**Plasmodium falciparum PF3D7_1421000 – DIX domain-containing protein, putative**

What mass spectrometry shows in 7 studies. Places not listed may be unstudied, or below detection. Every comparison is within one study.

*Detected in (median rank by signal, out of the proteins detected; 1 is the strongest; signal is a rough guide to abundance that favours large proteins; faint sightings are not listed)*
gametocytes — #1800 of 4300 (1 study)
stage V gametocytes — #1300 of 2300 (1 study)
cultured cells — #1800 of 3800 (2 studies, 1300 to 2300)
asexual blood stage (Plasmodium falciparum with Homo sapiens) — #2800 of 5900 (1 study)

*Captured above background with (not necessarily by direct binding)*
rapalog vs no rapalog (C-terminal miniTurbo), in streptavidin pull-downs from asynchronous blood-stage Plasmodium falciparum parasites with endogenously tagged AP1 mu subunit and C-terminally fused miniTurbo: 3.9× (n=2)
rapalog vs no rapalog (N-terminal miniTurbo), in streptavidin pull-downs from asynchronous blood-stage Plasmodium falciparum parasites with endogenously tagged AP1 mu subunit and N-terminally fused miniTurbo: 8.7× (n=2)
rapalog vs no rapalog (N-terminal miniTurbo), in streptavidin pull-downs from asynchronous blood-stage Plasmodium falciparum parasites with endogenously tagged AP4 mu subunit and N-terminally fused miniTurbo: 3× (n=2)
PhIL1-BirA-GFP with biotin vs wild-type 3D7 with biotin, in streptavidin pull-downs from Plasmodium falciparum PfPhIL1-BirA-GFP blood-stage parasites vs streptavidin pull-downs from Plasmodium falciparum 3D7 blood-stage parasites: 4.3× (n=2)
SPM3-BirA*-GFP pull-down vs parental control pull-down, in streptavidin pull-downs from Plasmodium falciparum 3D7-iGP stage III gametocytes grown in human erythrocytes: 2.2× (n=3)